## RAF proto-oncogene serine/threonine-protein kinase (RAF1) in Gallus gallus

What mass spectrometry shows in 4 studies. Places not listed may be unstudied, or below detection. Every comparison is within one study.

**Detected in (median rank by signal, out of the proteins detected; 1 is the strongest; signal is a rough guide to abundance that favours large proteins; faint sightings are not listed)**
  bursa of Fabricius (Gallus gallus with Reticuloendotheliosis virus): #2300 of 5600 (1 study)
  brain: #3100 of 6300 (1 study)
  chondrogenic micromass culture: #3200 of 5900 (1 study)
  DT40 cells: #3800 of 6100 (1 study)